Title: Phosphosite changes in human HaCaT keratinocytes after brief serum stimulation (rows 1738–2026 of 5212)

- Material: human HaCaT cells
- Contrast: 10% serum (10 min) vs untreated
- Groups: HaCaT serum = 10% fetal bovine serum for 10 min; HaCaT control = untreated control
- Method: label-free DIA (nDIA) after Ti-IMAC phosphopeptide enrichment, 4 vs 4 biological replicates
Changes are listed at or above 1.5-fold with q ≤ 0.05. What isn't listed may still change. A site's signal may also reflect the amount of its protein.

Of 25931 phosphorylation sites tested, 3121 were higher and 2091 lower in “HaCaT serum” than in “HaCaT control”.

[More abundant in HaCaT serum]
gene name,residue,protein id,protein name,factor,replicates agreeing
DCAF1,S289,Q9Y4B6,DDB1- and CUL4-associated factor 1,10x,4/4
MDC1,S513,Q14676,Mediator of DNA damage checkpoint protein 1,10x,4/4
SRCAP,S250,Q6ZRS2,Helicase SRCAP,10x,4/4
PATJ,S1372,Q8NI35,InaD-like protein,10x,4/4
MAP3K5,S1240,Q99683,Mitogen-activated protein kinase kinase kinase 5,10x,4/4
ZNF652,S197,Q9Y2D9,Zinc finger protein 652,10x,4/4
PLEKHG3,S488,A1L390,Pleckstrin homology domain-containing family G member 3,10x,4/4
BCL9,S104,O00512,B-cell CLL/lymphoma 9 protein,10x,4/4
CDAN1,S93,Q8IWY9,Codanin-1,10x,4/4
DCLRE1C,S688,Q96SD1,Protein artemis,10x,4/4
WWTR1,T98,Q9GZV5,WW domain-containing transcription regulator protein 1,10x,4/4
NKRF,S35,O15226,NF-kappa-B-repressing factor,10x,4/4
MAST4,S261,O15021,Microtubule-associated serine/threonine-protein kinase 4,10x,4/4
SLC39A11,S125,Q8N1S5,Zinc transporter ZIP11,10x,4/4
MEPCE,S152,Q7L2J0,7SK snRNA methylphosphate capping enzyme,10x,4/4
ARHGAP5,S1105,Q13017,Rho GTPase-activating protein 5,10x,4/4
ARHGEF12,S28,Q9NZN5,Rho guanine nucleotide exchange factor 12,10x,4/4
BCL2L11,S77,O43521,Bcl-2-like protein 11,10x,4/4
TANK,S208,Q92844,TRAF family member-associated NF-kappa-B activator,10x,4/4
PHIP,S1449,Q8WWQ0,PH-interacting protein,10x,4/4
CDKN2AIP,S131,Q9NXV6,CDKN2A-interacting protein,10x,4/4
RNH1,S2,P13489,Ribonuclease inhibitor,10x,4/4
KIF4A,S801,O95239,Chromosome-associated kinesin KIF4A,10x,4/4
METTL1,S27,Q9UBP6,tRNA (guanine-N(7)-)-methyltransferase,10x,4/4
SNX33,S146,Q8WV41,Sorting nexin-33,10x,4/4
ARHGEF28,S758,Q8N1W1,Rho guanine nucleotide exchange factor 28,10x,4/4
BRWD1,S786,Q9NSI6,Bromodomain and WD repeat-containing protein 1,10x,4/4
CIC,S1514,Q96RK0,Protein capicua homolog,10x,4/4
QTRT1,S9,Q9BXR0,Queuine tRNA-ribosyltransferase catalytic subunit 1,10x,4/4
SLC12A2,S77,P55011,Solute carrier family 12 member 2,9.9x,4/4
RBMX,S141,P38159,"RNA-binding motif protein, X chromosome",9.9x,4/4
TLK2,S134,Q86UE8,Serine/threonine-protein kinase tousled-like 2,9.9x,4/4
PNN,S48,Q9H307,Pinin,9.9x,4/4
KRT8,S475,P05787,"Keratin, type II cytoskeletal 8",9.8x,4/4
MIDEAS,T655,Q6PJG2,Mitotic deacetylase-associated SANT domain protein,9.8x,4/4
ZDHHC5,S569,Q9C0B5,Palmitoyltransferase ZDHHC5,9.8x,4/4
SKA3,S317,Q8IX90,Spindle and kinetochore-associated protein 3,9.8x,4/4
CEP170,S1407,Q5SW79,Centrosomal protein of 170 kDa,9.8x,4/4
ARHGAP29,S589,Q52LW3,Rho GTPase-activating protein 29,9.8x,4/4
RIPOR1,S330,Q6ZS17,Rho family-interacting cell polarization regulator 1,9.8x,4/4
MIDEAS,S661,Q6PJG2,Mitotic deacetylase-associated SANT domain protein,9.8x,4/4
PDLIM1,S187,O00151,PDZ and LIM domain protein 1,9.8x,4/4
NUP214,S537,P35658,Nuclear pore complex protein Nup214,9.7x,4/4
SVIL,S928,O95425,Supervillin,9.7x,4/4
SOS1,S1229,Q07889,Son of sevenless homolog 1,9.7x,4/4
EEF2K,S78,O00418,Eukaryotic elongation factor 2 kinase,9.6x,4/4
TULP4,S1343,Q9NRJ4,Tubby-related protein 4,9.6x,4/4
STXBP4,S212,Q6ZWJ1,Syntaxin-binding protein 4,9.6x,4/4
RFX7,S773,Q2KHR2,DNA-binding protein RFX7,9.6x,4/4
ZNF337,S148,Q9Y3M9,Zinc finger protein 337,9.6x,4/4
AFF4,S836,Q9UHB7,AF4/FMR2 family member 4,9.5x,4/4
RIPK1,S320,Q13546,Receptor-interacting serine/threonine-protein kinase 1,9.5x,4/4
CASP2,S157,P42575,Caspase-2,9.5x,4/4
ZMIZ2,S395,Q8NF64,Zinc finger MIZ domain-containing protein 2,9.5x,4/4
RHBDF2,S325,Q6PJF5,Inactive rhomboid protein 2,9.5x,4/4
RHBDF2,S328,Q6PJF5,Inactive rhomboid protein 2,9.5x,4/4
CTDSPL2,S28,Q05D32,CTD small phosphatase-like protein 2,9.5x,4/4
ARHGAP5,S1124,Q13017,Rho GTPase-activating protein 5,9.5x,4/4
TASOR2,S1848,Q5VWN6,Protein TASOR 2,9.5x,4/4
VPS13D,S2434,Q5THJ4,Intermembrane lipid transfer protein VPS13D,9.5x,4/4
SLC20A2,S324,Q08357,Sodium-dependent phosphate transporter 2,9.5x,4/4
ZMYND8,S523,Q9ULU4,MYND-type zinc finger-containing chromatin reader ZMYND8,9.4x,4/4
OXR1,S202,Q8N573,Oxidation resistance protein 1,9.4x,4/4
PHF8,S722,Q9UPP1,Histone lysine demethylase PHF8,9.4x,4/4
ZBTB1,S393,Q9Y2K1,Zinc finger and BTB domain-containing protein 1,9.4x,4/4
RPS6KA5,S381,O75582,Ribosomal protein S6 kinase alpha-5,9.4x,4/4
ARID5B,Y708,Q14865,AT-rich interactive domain-containing protein 5B,9.4x,4/4
EPHA1,S906,P21709,Ephrin type-A receptor 1,9.3x,4/4
ZNF185,Y134,O15231,Zinc finger protein 185,9.3x,4/4
MAPK6,S556,Q16659,Mitogen-activated protein kinase 6,9.3x,4/4
STBD1,S211,O95210,Starch-binding domain-containing protein 1,9.3x,4/4
BOD1L1,S2128,Q8NFC6,Biorientation of chromosomes in cell division protein 1-like 1,9.3x,4/4
CDC25C,S214,P30307,M-phase inducer phosphatase 3,9.3x,4/4
TFAP2A,S187,P05549,Transcription factor AP-2-alpha,9.3x,4/4
HSP90AA1,S623,P07900,Heat shock protein HSP 90-alpha,9.3x,4/4
TP53BP1,S894,Q12888,TP53-binding protein 1,9.3x,4/4
FRS2,S503,Q8WU20,Fibroblast growth factor receptor substrate 2,9.3x,4/4
LNPK,S194,Q9C0E8,Endoplasmic reticulum junction formation protein lunapark,9.2x,4/4
CASP8AP2,S1327,Q9UKL3,CASP8-associated protein 2,9.2x,4/4
ARHGAP17,T786,Q68EM7,Rho GTPase-activating protein 17,9.2x,4/4
CIT,S1331,O14578,Citron Rho-interacting kinase,9.2x,4/4
MARK2,S380,Q7KZI7,Serine/threonine-protein kinase MARK2,9.2x,4/4
RHPN2,T645,Q8IUC4,Rhophilin-2,9.2x,4/4
PIK3C2A,S108,O00443,Phosphatidylinositol 4-phosphate 3-kinase C2 domain-containing subunit alpha,9.2x,4/4
RIC1,S1017,Q4ADV7,Guanine nucleotide exchange factor subunit RIC1,9.2x,4/4
PRRC2B,S194,Q5JSZ5,Protein PRRC2B,9.2x,4/4
MRTFA,S6,Q969V6,Myocardin-related transcription factor A,9.1x,4/4
FAM83B,T583,Q5T0W9,Protein FAM83B,9.1x,4/4
DCAF15,S359,Q66K64,DDB1- and CUL4-associated factor 15,9.1x,4/4
CDCP1,Y806,Q9H5V8,CUB domain-containing protein 1,9x,4/4
DIDO1,S1840,Q9BTC0,Death-inducer obliterator 1,9x,4/4
SYNE2,S2420,Q8WXH0,Nesprin-2,9x,4/4
EPS15L1,S672,Q9UBC2,Epidermal growth factor receptor substrate 15-like 1,9x,4/4
CRYBG1,S1133,Q9Y4K1,Beta/gamma crystallin domain-containing protein 1,9x,4/4
ATG2B,S1526,Q96BY7,Autophagy-related protein 2 homolog B,9x,4/4
VAMP8,S18,Q9BV40,Vesicle-associated membrane protein 8,9x,4/4
PTPN3,S372,P26045,Tyrosine-protein phosphatase non-receptor type 3,9x,4/4
ASAP3,Y733,Q8TDY4,"Arf-GAP with SH3 domain, ANK repeat and PH domain-containing protein 3",9x,4/4
SPATS2L,S135,Q9NUQ6,SPATS2-like protein,8.9x,4/4
PTOV1,S73,Q86YD1,Prostate tumor-overexpressed gene 1 protein,8.9x,4/4
PBRM1,S303,Q86U86,Protein polybromo-1,8.9x,4/4
SENP1,S132,Q9P0U3,Sentrin-specific protease 1,8.9x,4/4
CEP170B,S887,Q9Y4F5,Centrosomal protein of 170 kDa protein B,8.9x,4/4
RC3H1,T875,Q5TC82,Roquin-1,8.9x,4/4
TNKS1BP1,S1328,Q9C0C2,182 kDa tankyrase-1-binding protein,8.9x,4/4
DCP1A,T531,Q9NPI6,mRNA-decapping enzyme 1A,8.8x,4/4
ERCC6L,S984,Q2NKX8,DNA excision repair protein ERCC-6-like,8.8x,4/4
GIT1,Y321,Q9Y2X7,ARF GTPase-activating protein GIT1,8.8x,4/4
KDM6B,T637,O15054,Lysine-specific demethylase 6B,8.8x,4/4
TMEM51,T234,Q9NW97,Transmembrane protein 51,8.8x,4/4
ZW10,S12,O43264,Centromere/kinetochore protein zw10 homolog,8.8x,4/4
SAMD4B,S592,Q5PRF9,Protein Smaug homolog 2,8.8x,4/4
PTPN3,S335,P26045,Tyrosine-protein phosphatase non-receptor type 3,8.7x,4/4
TAOK1,T414,Q7L7X3,Serine/threonine-protein kinase TAO1,8.7x,4/4
ARHGAP21,S1713,Q5T5U3,Rho GTPase-activating protein 21,8.7x,4/4
HCAR2,Y357,Q8TDS4,Hydroxycarboxylic acid receptor 2,8.7x,4/4
UBA5,S45,Q9GZZ9,Ubiquitin-like modifier-activating enzyme 5,8.7x,4/4
NUMA1,S2047,Q14980,Nuclear mitotic apparatus protein 1,8.7x,4/4
SOX5,S439,P35711,Transcription factor SOX-5,8.7x,4/4
GRHL2,S125,Q6ISB3,Grainyhead-like protein 2 homolog,8.7x,4/4
RB1,S624,P06400,Retinoblastoma-associated protein,8.7x,4/4
ARFGAP3,S143,Q9NP61,ADP-ribosylation factor GTPase-activating protein 3,8.6x,4/4
MDC1,S544,Q14676,Mediator of DNA damage checkpoint protein 1,8.6x,4/4
MDC1,T341,Q14676,Mediator of DNA damage checkpoint protein 1,8.6x,4/4
TIPIN,S222,Q9BVW5,TIMELESS-interacting protein,8.6x,4/4
ZNF407,S426,Q9C0G0,Zinc finger protein 407,8.6x,4/4
SMURF2,T249,Q9HAU4,E3 ubiquitin-protein ligase SMURF2,8.6x,4/4
RPS6KA2,S377,Q15349,Ribosomal protein S6 kinase alpha-2,8.5x,4/4
SYNPO,Y885,Q8N3V7,Synaptopodin,8.5x,4/4
CIZ1,T567,Q9ULV3,Cip1-interacting zinc finger protein,8.5x,4/4
KDM3B,T1307,Q7LBC6,Lysine-specific demethylase 3B,8.5x,4/4
S100A14,T40,Q9HCY8,Protein S100-A14,8.5x,4/4
EPB41L5,S436,Q9HCM4,Band 4.1-like protein 5,8.5x,4/4
OSBPL11,S172,Q9BXB4,Oxysterol-binding protein-related protein 11,8.5x,4/4
SLF2,S176,Q8IX21,SMC5-SMC6 complex localization factor protein 2,8.5x,4/4
GART,T817,P22102,Trifunctional purine biosynthetic protein adenosine-3,8.4x,4/4
PAPOLG,S684,Q9BWT3,Poly(A) polymerase gamma,8.4x,4/4
MAP2K5,S311,Q13163,Dual specificity mitogen-activated protein kinase kinase 5,8.4x,4/4
SMARCAD1,S79,Q9H4L7,SWI/SNF-related matrix-associated actin-dependent regulator of chromatin subfamily A containing DEAD/H box 1,8.4x,4/4
RBMX,S273,P38159,"RNA-binding motif protein, X chromosome",8.4x,4/4
SENP3,T353,Q9H4L4,Sentrin-specific protease 3,8.4x,4/4
NR2C1,T218,P13056,Nuclear receptor subfamily 2 group C member 1,8.4x,4/4
BOD1L1,S635,Q8NFC6,Biorientation of chromosomes in cell division protein 1-like 1,8.4x,4/4
SHROOM3,S799,Q8TF72,Protein Shroom3,8.4x,4/4

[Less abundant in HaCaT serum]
symbol,site,accession,protein,factor,replicates agreeing
ARHGAP21,T234,Q5T5U3,Rho GTPase-activating protein 21,4.6x,4/4
AHNAK2,T423,Q8IVF2,Protein AHNAK2,4.6x,4/4
SPTAN1,S1031,Q13813,"Spectrin alpha chain, non-erythrocytic 1",4.6x,4/4
MICALL1,S391,Q8N3F8,MICAL-like protein 1,4.6x,4/4
SCML2,S267,Q9UQR0,Sex comb on midleg-like protein 2,4.6x,4/4
AHNAK,S5377,Q09666,Neuroblast differentiation-associated protein AHNAK,4.6x,4/4
RAB6B,T137,Q9NRW1,Ras-related protein Rab-6B,4.6x,4/4
ARHGAP45,T944,Q92619,Rho GTPase-activating protein 45,4.6x,4/4
APC,S111,P25054,Adenomatous polyposis coli protein,4.6x,4/4
EXPH5,S1443,Q8NEV8,Exophilin-5,4.6x,4/4
TCF20,T480,Q9UGU0,Transcription factor 20,4.5x,4/4
LSP1,S188,P33241,Lymphocyte-specific protein 1,4.5x,4/4
EIF4G2,S395,P78344,Eukaryotic translation initiation factor 4 gamma 2,4.5x,4/4
AMOTL1,T902,Q8IY63,Angiomotin-like protein 1,4.5x,4/4
AMOTL1,S906,Q8IY63,Angiomotin-like protein 1,4.5x,4/4
MSL1,S401,Q68DK7,Male-specific lethal 1 homolog,4.5x,4/4
TANC1,S1503,Q9C0D5,Protein TANC1,4.5x,4/4
MAP1B,S1793,P46821,Microtubule-associated protein 1B,4.5x,4/4
MDC1,S780,Q14676,Mediator of DNA damage checkpoint protein 1,4.5x,4/4
FYB1,S184,O15117,FYN-binding protein 1,4.5x,4/4
RACGAP1,S157,Q9H0H5,Rac GTPase-activating protein 1,4.5x,4/4
EPB41L1,S541,Q9H4G0,Band 4.1-like protein 1,4.5x,4/4
HSPE1,S64,P61604,"10 kDa heat shock protein, mitochondrial",4.5x,4/4
ARHGAP21,S682,Q5T5U3,Rho GTPase-activating protein 21,4.5x,4/4
AKAP10,S11,O43572,"A-kinase anchor protein 10, mitochondrial",4.5x,4/4
TAF1,T1701,P21675,Transcription initiation factor TFIID subunit 1,4.5x,4/4
BAG3,T285,O95817,BAG family molecular chaperone regulator 3,4.5x,4/4
CDC6,S45,Q99741,Cell division control protein 6 homolog,4.4x,4/4
PIP5K1C,S476,O60331,Phosphatidylinositol 4-phosphate 5-kinase type-1 gamma,4.4x,4/4
SRRM2,S508,Q9UQ35,Serine/arginine repetitive matrix protein 2,4.4x,4/4
SRRM2,S506,Q9UQ35,Serine/arginine repetitive matrix protein 2,4.4x,4/4
SRRM2,S510,Q9UQ35,Serine/arginine repetitive matrix protein 2,4.4x,4/4
RAB3IP,S296,Q96QF0,Rab-3A-interacting protein,4.4x,4/4
CEP170B,S619,Q9Y4F5,Centrosomal protein of 170 kDa protein B,4.4x,4/4
DOCK1,S1664,Q14185,Dedicator of cytokinesis protein 1,4.4x,4/4
SEC16A,S122,O15027,Protein transport protein Sec16A,4.4x,4/4
DBF4,T345,Q9UBU7,Protein DBF4 homolog A,4.4x,4/4
DENND4A,S1251,Q7Z401,C-myc promoter-binding protein,4.4x,4/4
CRYBG3,S395,Q68DQ2,Very large A-kinase anchor protein,4.4x,4/4
SP110,Y100,Q9HB58,Sp110 nuclear body protein,4.4x,4/4
FRMD4A,T897,Q9P2Q2,FERM domain-containing protein 4A,4.4x,4/4
PKP3,T154,Q9Y446,Plakophilin-3,4.4x,4/4
RIN2,S395,Q8WYP3,Ras and Rab interactor 2,4.4x,4/4
RASAL2,S641,Q9UJF2,Ras GTPase-activating protein nGAP,4.4x,4/4
GPRIN1,S64,Q7Z2K8,G protein-regulated inducer of neurite outgrowth 1,4.4x,4/4
RNF214,S511,Q8ND24,RING finger protein 214,4.4x,4/4
ARID1A,S1134,O14497,AT-rich interactive domain-containing protein 1A,4.3x,4/4
MITF,S504,O75030,Microphthalmia-associated transcription factor,4.3x,4/4
PROSER2,S18,Q86WR7,Proline and serine-rich protein 2,4.3x,4/4
FAT2,S4254,Q9NYQ8,Protocadherin Fat 2,4.3x,4/4
BAG3,S289,O95817,BAG family molecular chaperone regulator 3,4.3x,4/4
MAP2K7,T42,O14733,Dual specificity mitogen-activated protein kinase kinase 7,4.3x,4/4
SPRY4,S125,Q9C004,Protein sprouty homolog 4,4.3x,4/4
PPP1R18,S213,Q6NYC8,Phostensin,4.3x,4/4
PPP1R18,S209,Q6NYC8,Phostensin,4.3x,4/4
PCNX3,S171,Q9H6A9,Pecanex-like protein 3,4.3x,4/4
TGOLN2,S221,O43493,Trans-Golgi network integral membrane protein 2,4.3x,4/4
ZNF428,T108,Q96B54,Zinc finger protein 428,4.3x,4/4
FILIP1L,T986,Q4L180,Filamin A-interacting protein 1-like,4.2x,4/4
SIPA1L1,S1393,O43166,Signal-induced proliferation-associated 1-like protein 1,4.2x,4/4
NBR1,T586,Q14596,Next to BRCA1 gene 1 protein,4.2x,4/4
KIAA1217,T1637,Q5T5P2,Sickle tail protein homolog,4.2x,4/4
CBX4,S442,O00257,E3 SUMO-protein ligase CBX4,4.2x,4/4
DNAJC25,T356,Q9H1X3,DnaJ homolog subfamily C member 25,4.2x,4/4
GPHN,T198,Q9NQX3,Gephyrin,4.2x,4/4
GEN1,S893,Q17RS7,Flap endonuclease GEN homolog 1,4.1x,4/4
NHSL3,S327,Q9P206,NHS-like protein 3,4.1x,4/4
C1orf198,T211,Q9H425,Uncharacterized protein C1orf198,4.1x,4/4
STK32C,S18,Q86UX6,Serine/threonine-protein kinase 32C,4.1x,4/4
RAPGEF6,S1157,Q8TEU7,Rap guanine nucleotide exchange factor 6,4.1x,4/4
PAK2,S152,Q13177,Serine/threonine-protein kinase PAK 2,4.1x,4/4
AKAP10,S7,O43572,"A-kinase anchor protein 10, mitochondrial",4.1x,4/4
CBX3,S93,Q13185,Chromobox protein homolog 3,4.1x,4/4
AKNA,S997,Q7Z591,Microtubule organization protein AKNA,4.1x,4/4
CASP4,S83,P49662,Caspase-4,4.1x,4/4
SLAIN2,S349,Q9P270,SLAIN motif-containing protein 2,4.1x,4/4
SYTL1,S231,Q8IYJ3,Synaptotagmin-like protein 1,4.1x,4/4
CEP131,S120,Q9UPN4,Centrosomal protein of 131 kDa,4.1x,4/4
FAM117A,S317,Q9C073,Protein FAM117A,4.1x,4/4
TRIOBP,S1955,Q9H2D6,TRIO and F-actin-binding protein,4.1x,4/4
KIAA1671,S1224,Q9BY89,Uncharacterized protein KIAA1671,4x,4/4
EGFR,S1204,P00533,Epidermal growth factor receptor,4x,4/4
SMG9,S4,Q9H0W8,Nonsense-mediated mRNA decay factor SMG9,4x,4/4
TMEM131,Y1489,Q92545,Transmembrane protein 131,4x,4/4
BCL9,S890,O00512,B-cell CLL/lymphoma 9 protein,4x,4/4
SVIL,T677,O95425,Supervillin,4x,4/4
SYDE2,S60 and/or S64,Q5VT97,Rho GTPase-activating protein SYDE2,4x,4/4
CAMK2G,S349,Q13555,Calcium/calmodulin-dependent protein kinase type II subunit gamma,4x,4/4
BUD13,S391,Q9BRD0,BUD13 homolog,4x,4/4
CEP170B,S711,Q9Y4F5,Centrosomal protein of 170 kDa protein B,4x,4/4
PLEKHA4,S194,Q9H4M7,Pleckstrin homology domain-containing family A member 4,4x,4/4
RALGAPB,T379,Q86X10,Ral GTPase-activating protein subunit beta,4x,4/4
PDZD2,S2521,O15018,PDZ domain-containing protein 2,4x,4/4
TTLL12,S426,Q14166,Tubulin--tyrosine ligase-like protein 12,4x,4/4
MCC,S702,P23508,Colorectal mutant cancer protein,4x,4/4
BAIAP2L1,S422,Q9UHR4,BAR/IMD domain-containing adapter protein 2-like 1,4x,4/4
JUP,S433,P14923,Junction plakoglobin,4x,4/4
RIC1,T992,Q4ADV7,Guanine nucleotide exchange factor subunit RIC1,4x,4/4
FRS2,S221,Q8WU20,Fibroblast growth factor receptor substrate 2,4x,4/4
ATAT1,S315,Q5SQI0,Alpha-tubulin N-acetyltransferase 1,4x,4/4
TNS1,S1418,Q9HBL0,Tensin-1,4x,4/4
EIF4G3,T438,O43432,Eukaryotic translation initiation factor 4 gamma 3,4x,4/4
INF2,S1126,Q27J81,Inverted formin-2,3.9x,4/4
ZDHHC5,S684,Q9C0B5,Palmitoyltransferase ZDHHC5,3.9x,4/4
CXXC5,T53,Q7LFL8,CXXC-type zinc finger protein 5,3.9x,4/4
GMIP,S923,Q9P107,GEM-interacting protein,3.9x,4/4
FKBP15,S307,Q5T1M5,FK506-binding protein 15,3.9x,4/4
ZC3HC1,S359,Q86WB0,Zinc finger C3HC-type protein 1,3.9x,4/4
ARHGAP32,S662,A7KAX9,Rho GTPase-activating protein 32,3.9x,4/4
ZBTB26,S145,Q9HCK0,Zinc finger and BTB domain-containing protein 26,3.9x,4/4
CEP170B,S425,Q9Y4F5,Centrosomal protein of 170 kDa protein B,3.9x,4/4
PARD6G,S359,Q9BYG4,Partitioning defective 6 homolog gamma,3.9x,4/4
MIA2,S1125,Q96PC5,Melanoma inhibitory activity protein 2,3.9x,4/4
MAVS,S152,Q7Z434,Mitochondrial antiviral-signaling protein,3.9x,4/4
VAC14,S517,Q08AM6,Protein VAC14 homolog,3.9x,4/4
GTSE1,S262,Q9NYZ3,G2 and S phase-expressed protein 1,3.9x,4/4
HIVEP1,S1884,P15822,Zinc finger protein 40,3.9x,4/4
ASH1L,S570,Q9NR48,Histone-lysine N-methyltransferase ASH1L,3.8x,4/4
CLASP1,T711,Q7Z460,CLIP-associating protein 1,3.8x,4/4
ATF2,S62,P15336,Cyclic AMP-dependent transcription factor ATF-2,3.8x,4/4
CASZ1,S970,Q86V15,Zinc finger protein castor homolog 1,3.8x,4/4
RCAN3,S148,Q9UKA8,Calcipressin-3,3.8x,4/4
PLEKHG3,S1046,A1L390,Pleckstrin homology domain-containing family G member 3,3.8x,4/4
CEP350,S939,Q5VT06,Centrosome-associated protein 350,3.8x,4/4
TUT1,S133,Q9H6E5,Speckle targeted PIP5K1A-regulated poly(A) polymerase,3.8x,4/4
RIPOR1,S401,Q6ZS17,Rho family-interacting cell polarization regulator 1,3.8x,4/4
ZNF592,S334,Q92610,Zinc finger protein 592,3.8x,4/4
PAK6,S263,Q9NQU5,Serine/threonine-protein kinase PAK 6,3.8x,4/4
HAUS6,T858,Q7Z4H7,HAUS augmin-like complex subunit 6,3.8x,4/4
CCDC6,S413,Q16204,Coiled-coil domain-containing protein 6,3.8x,4/4
IQCE,S583,Q6IPM2,IQ domain-containing protein E,3.7x,4/4
MISP,S397,Q8IVT2,Mitotic interactor and substrate of PLK1,3.7x,4/4
PPFIBP1,S571,Q86W92,Liprin-beta-1,3.7x,4/4
MICALL1,S486,Q8N3F8,MICAL-like protein 1,3.7x,4/4
AFDN,S1173,P55196,Afadin,3.7x,4/4
ZFHX3,S1590,Q15911,Zinc finger homeobox protein 3,3.7x,4/4
KIF24,S879,Q5T7B8,Kinesin-like protein KIF24,3.7x,4/4
ZNF280D,S545,Q6N043,Zinc finger protein 280D,3.7x,4/4
NFX1,S90,Q12986,Transcriptional repressor NF-X1,3.7x,4/4
LRSAM1,S243,Q6UWE0,E3 ubiquitin-protein ligase LRSAM1,3.7x,4/4
CABLES2,S130,Q9BTV7,CDK5 and ABL1 enzyme substrate 2,3.7x,4/4
MKI67,T2352,P46013,Proliferation marker protein Ki-67,3.7x,4/4
MEF2D,S450,Q14814,Myocyte-specific enhancer factor 2D,3.7x,4/4
ELFN2,S668,Q5R3F8,Protein phosphatase 1 regulatory subunit 29,3.7x,4/4
CTNNA1,S898,P35221,Catenin alpha-1,3.7x,4/4